== Saccharomyces cerevisiae Protein SSD1 (SSD1) ==

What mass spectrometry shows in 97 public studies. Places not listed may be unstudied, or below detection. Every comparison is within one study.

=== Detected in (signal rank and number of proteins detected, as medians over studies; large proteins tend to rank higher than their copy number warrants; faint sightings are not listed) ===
meiotic cells  rank 420 of 2600 (1 study)
cultured cells  rank 690 of 3000 (84 studies, middle half 460 to 1000)
colonies  rank 720 of 2500 (1 study)

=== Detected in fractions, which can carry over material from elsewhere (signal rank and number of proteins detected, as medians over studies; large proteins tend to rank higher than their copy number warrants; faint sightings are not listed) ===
cultured cells, 78,000 g pellet  rank 160 of 2800 (1 study)
cultured cells, 24,000 g pellet  rank 180 of 3400 (1 study)
cultured cells, 12,000 g pellet  rank 230 of 3600 (1 study)
cultured cells, crude membranes  rank 290 of 3500 (1 study)
cultured cells, polysome fraction F4  rank 140 of 810 (1 study)
cultured cells, 6,000 g pellet  rank 320 of 4000 (1 study)
cultured cells, polysome fraction F3  rank 150 of 840 (1 study)
cultured cells, nucleus  rank 310 of 3400 (1 study)
cultured cells, cytosol  rank 270 of 2600 (1 study)
cultured cells, heavy polysome fraction F5  rank 160 of 680 (1 study)
cultured cells, polysome fraction F2 (disomes)  rank 190 of 920 (1 study)
cultured cells, monosome fraction F1  rank 210 of 1000 (1 study)
cultured cells, 1,000 g pellet  rank 430 of 3900 (1 study)
cultured cells, ribosomes  rank 310 of 1900 (1 study)
cultured cells, soluble fraction  rank 410 of 2700 (3 studies, 230 to 720)
cultured cells, 3,000 g pellet  rank 580 of 3900 (1 study)
cultured cells, insoluble fraction  rank 560 of 3000 (2 studies, 530 to 580)
cultured cells, chromatin  rank 840 of 4300 (2 studies, 540 to 1100)

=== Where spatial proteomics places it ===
cytosol  yeast cells
nucleus  yeast cells

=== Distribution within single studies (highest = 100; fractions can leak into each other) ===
fractions of cultured cells: crude membranes 100, whole 96, carbonate-washed membranes 36, ER membranes, Rtn1 immunoisolation 27
fractions of cultured cells: 100 kDa filter retentate 100, 30 kDa filter retentate 50, 50 kDa filter retentate 37
fractions of cultured cells: 78,000 g pellet 100, 24,000 g pellet 67, 12,000 g pellet 49, 6,000 g pellet 43, down to 3,000 g pellet 30

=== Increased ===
rpn4 deletion vs wild type, both untreated [wild-type Saccharomyces cerevisiae cells grown in SCD medium]: 1.8× (n=4)
37 °C for 60 min vs 25 °C, Hsf1-depleted Msn2/4-deleted cells [Saccharomyces cerevisiae cells]: 1.7× (n=3)
42 °C for 30 min vs 25 °C, control strain [Saccharomyces cerevisiae anchor-away strain cells]: 1.5× (n=3)
0.45 mM H2O2 (15 min) vs untreated, monosome fraction [sucrose gradient fractions of formaldehyde-crosslinked cytoplasmic extracts from Saccharomyces cerevisiae BY4741 cells]: 3.9× (n=4)
10 mM 3-AT (15 min) vs untreated, monosome fraction [sucrose gradient fractions of formaldehyde-crosslinked cytoplasmic extracts from Saccharomyces cerevisiae BY4741 cells]: 3.6× (n=4)
41°C for 4 h vs 25°C, in wild-type [Saccharomyces cerevisiae BY4741 cells grown in YPD]: 1.6× (n=3)
2 h glycerol at 37°C vs glucose, wild type [Saccharomyces cerevisiae BY4741 cells]: 1.5× (n=4)
ethanol vs glucose as carbon source, wild type [Saccharomyces cerevisiae cells]: 1.6× (n=4)

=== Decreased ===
46 °C for 30 min vs 25 °C [soluble fraction of Saccharomyces cerevisiae cultures]: 1.8× (n=3)
nitrogen limitation (C/N 50) vs carbon limitation [Saccharomyces cerevisiae chemostat cultures at dilution rate 0.2 per hour]: 1.3× (n=2)
prior heat shock vs no heat shock, 20 h glucose starvation [haploid Saccharomyces cerevisiae cells grown in SCD medium]: 1.5× (n=4)

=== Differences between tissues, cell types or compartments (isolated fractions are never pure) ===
Elo3-isolated ER membranes vs whole cell lysate [Saccharomyces cerevisiae cells expressing Elo3 bait grown in SCD complete medium]: 1.8× lower (n=3)
Rtn1-isolated ER membranes vs whole cell lysate [Saccharomyces cerevisiae cells expressing Rtn1 bait grown in SCD complete medium]: 2× lower (n=3)

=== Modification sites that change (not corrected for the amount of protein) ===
S1139 phosphorylation (P24276): starvation vs exponential growth [Saccharomyces cerevisiae BY4741 cells]: 5× lower (n=2)
S152 phosphorylation (P24276): PKA inhibitor vs untreated, in exponential growth [Saccharomyces cerevisiae cells grown in SD medium]: 4.3× lower (n=3)
S152 phosphorylation (P24276): 8 days of starvation vs exponential growth, both untreated [Saccharomyces cerevisiae cells grown in SD medium]: 4.5× lower (n=3)
S152 phosphorylation (P24276): heat shock vs exponential growth, both untreated [Saccharomyces cerevisiae cells grown in SD medium]: 18× lower (n=3)
S152 phosphorylation (P24276): starvation vs exponential growth [Saccharomyces cerevisiae BY4741 cells]: 2× lower (n=2)
S154 phosphorylation (P24276): starvation vs exponential growth [Saccharomyces cerevisiae BY4741 cells]: 7.1× higher (n=2)
S155 phosphorylation (P24276): heat shock vs exponential growth, both untreated [Saccharomyces cerevisiae cells grown in SD medium]: 8.4× lower (n=3)
S164 phosphorylation (P24276): 8 days of starvation vs exponential growth, both untreated [Saccharomyces cerevisiae cells grown in SD medium]: 5× higher (n=3)
S183 phosphorylation (P24276): nocodazole mitotic arrest (90 min) vs early S-phase (30 min) after release from G1 [W303 Saccharomyces cerevisiae cells synchronized in G1 with alpha factor and released]: 1.8× higher (n=3)
S202 phosphorylation (P24276): heat shock vs exponential growth, both untreated [Saccharomyces cerevisiae cells grown in SD medium]: quantified only in heat shock untreated (n=3)
S228 phosphorylation (P24276): 8 days of starvation vs exponential growth, both untreated [Saccharomyces cerevisiae cells grown in SD medium]: quantified only in exponential untreated (n=3)
S228 phosphorylation (P24276): starvation vs exponential growth [Saccharomyces cerevisiae BY4741 cells]: 7× lower (n=2)
S231 phosphorylation (P24276): heat shock vs exponential growth, both untreated [Saccharomyces cerevisiae cells grown in SD medium]: 3× lower (n=3)
S231 phosphorylation (P24276): starvation vs exponential growth [Saccharomyces cerevisiae BY4741 cells]: quantified only in Exponential (n=2)
S267 phosphorylation (P24276): nitrogen starvation vs exponential growth, wild type [Saccharomyces cerevisiae wild-type cells grown in synthetic dextrose complete medium]: 2.1× lower (n=6)
S267 phosphorylation (P24276): starvation vs exponential growth [Saccharomyces cerevisiae BY4741 cells]: 2.3× lower (n=2)
S278 phosphorylation (P24276): rapamycin for 1 h vs untreated, in npr1 deletion cells [Saccharomyces cerevisiae cells grown in synthetic dextrose complete medium]: 3× higher (n=3)
S278 phosphorylation (P24276): nitrogen starvation vs exponential growth, wild type [Saccharomyces cerevisiae wild-type cells grown in synthetic dextrose complete medium]: 4.5× higher (n=6)
S286 phosphorylation (P24276): PKA inhibitor vs untreated, in exponential growth [Saccharomyces cerevisiae cells grown in SD medium]: 1.7× lower (n=3)
S286 phosphorylation (P24276): 8 days of starvation vs exponential growth, both untreated [Saccharomyces cerevisiae cells grown in SD medium]: 11× lower (n=3)
S286 phosphorylation (P24276): heat shock vs exponential growth, both untreated [Saccharomyces cerevisiae cells grown in SD medium]: 1.8× lower (n=3)
S286 phosphorylation (P24276): starvation vs exponential growth [Saccharomyces cerevisiae BY4741 cells]: 25× lower (n=2)
S319 phosphorylation (P24276): starvation vs exponential growth [Saccharomyces cerevisiae BY4741 cells]: 1.6× lower (n=2)
S322 phosphorylation (P24276): 8 days of starvation vs exponential growth, both untreated [Saccharomyces cerevisiae cells grown in SD medium]: 22× higher (n=3)
S322 phosphorylation (P24276): starvation vs exponential growth [Saccharomyces cerevisiae BY4741 cells]: 2.6× higher (n=2)
S325 phosphorylation (P24276): 8 days of starvation vs exponential growth, both untreated [Saccharomyces cerevisiae cells grown in SD medium]: 12× higher (n=3)
S325 phosphorylation (P24276): starvation vs exponential growth [Saccharomyces cerevisiae BY4741 cells]: 24× higher (n=2)
S328 phosphorylation (P24276): nitrogen starvation vs exponential growth, wild type [Saccharomyces cerevisiae wild-type cells grown in synthetic dextrose complete medium]: 1.9× lower (n=6)
S339 phosphorylation (P24276): nitrogen starvation vs exponential growth, wild type [Saccharomyces cerevisiae wild-type cells grown in synthetic dextrose complete medium]: 1.7× lower (n=6)
S40 phosphorylation (P24276): starvation vs exponential growth [Saccharomyces cerevisiae BY4741 cells]: 14× higher (n=2)
S42 phosphorylation (P24276): starvation vs exponential growth [Saccharomyces cerevisiae BY4741 cells]: 6× lower (n=2)
S474 phosphorylation (P24276): nitrogen starvation vs exponential growth, wild type [Saccharomyces cerevisiae wild-type cells grown in synthetic dextrose complete medium]: 1.7× lower (n=6)
S480 phosphorylation (P24276): PKA inhibitor vs untreated, in exponential growth [Saccharomyces cerevisiae cells grown in SD medium]: 6.9× higher (n=3)
S480 phosphorylation (P24276): 8 days of starvation vs exponential growth, both untreated [Saccharomyces cerevisiae cells grown in SD medium]: 91× higher (n=3)
S487 phosphorylation (P24276): nitrogen starvation vs exponential growth, wild type [Saccharomyces cerevisiae wild-type cells grown in synthetic dextrose complete medium]: 2.3× higher (n=6)
S489 phosphorylation (P24276): rapamycin for 1 h vs untreated, in npr1 deletion cells [Saccharomyces cerevisiae cells grown in synthetic dextrose complete medium]: 3.2× higher (n=3)
S489 phosphorylation (P24276): 8 days of starvation vs exponential growth, both untreated [Saccharomyces cerevisiae cells grown in SD medium]: quantified only in day 8 untreated (n=3)
S491 phosphorylation (P24276): rapamycin for 1 h vs untreated, in npr1 deletion cells [Saccharomyces cerevisiae cells grown in synthetic dextrose complete medium]: 1.5× higher (n=3)
S492 phosphorylation (P24276): rapamycin for 1 h vs untreated, in npr1 deletion cells [Saccharomyces cerevisiae cells grown in synthetic dextrose complete medium]: 1.6× higher (n=3)
S492 phosphorylation (P24276): PKA inhibitor vs untreated, in exponential growth [Saccharomyces cerevisiae cells grown in SD medium]: 2.2× lower (n=3)
S492 phosphorylation (P24276): 8 days of starvation vs exponential growth, both untreated [Saccharomyces cerevisiae cells grown in SD medium]: 2.4× lower (n=3)
S492 phosphorylation (P24276): nitrogen starvation vs exponential growth, wild type [Saccharomyces cerevisiae wild-type cells grown in synthetic dextrose complete medium]: 1.7× higher (n=6)
S492 phosphorylation (P24276): starvation vs exponential growth [Saccharomyces cerevisiae BY4741 cells]: 67× lower (n=2)
S578 phosphorylation (P24276): starvation vs exponential growth [Saccharomyces cerevisiae BY4741 cells]: 2.5× lower (n=2)
T227 phosphorylation (P24276): starvation vs exponential growth [Saccharomyces cerevisiae BY4741 cells]: 2.1× higher (n=2)
T23 phosphorylation (P24276): starvation vs exponential growth [Saccharomyces cerevisiae BY4741 cells]: 9.5× higher (n=2)
T482 phosphorylation (P24276): starvation vs exponential growth [Saccharomyces cerevisiae BY4741 cells]: 2.1× lower (n=2)
Y688 phosphorylation (P24276): rim15 deletion vs wild type, both treated with rapamycin for 1 h [Saccharomyces cerevisiae cells grown in synthetic dextrose complete medium]: 4.7× higher (n=3)
Y688 phosphorylation (P24276): rapamycin for 1 h vs untreated, in npr1 deletion cells [Saccharomyces cerevisiae cells grown in synthetic dextrose complete medium]: 2.4× higher (n=3)
Y688 phosphorylation (P24276): starvation vs exponential growth [Saccharomyces cerevisiae BY4741 cells]: 6.8× higher (n=2)